# LOC100796669 (S-formylglutathione hydrolase) in Glycine max [I1JGB2]

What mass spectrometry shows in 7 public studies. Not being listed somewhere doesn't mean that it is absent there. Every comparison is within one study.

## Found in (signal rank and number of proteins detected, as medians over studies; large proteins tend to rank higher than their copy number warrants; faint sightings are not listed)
- root	#500 of 5500 (1 study)
- miso (microbial community with Glycine max)	#380 of 1200 (1 study)
- seed	#900 of 3500 (1 study)
- tofu	#680 of 1300 (1 study)
- alternative protein food	#1300 of 4300 (1 study)
- radicle	#1100 of 3100 (1 study)
- leaf	#1400 of 4500 (2 studies, 1200 to 1600)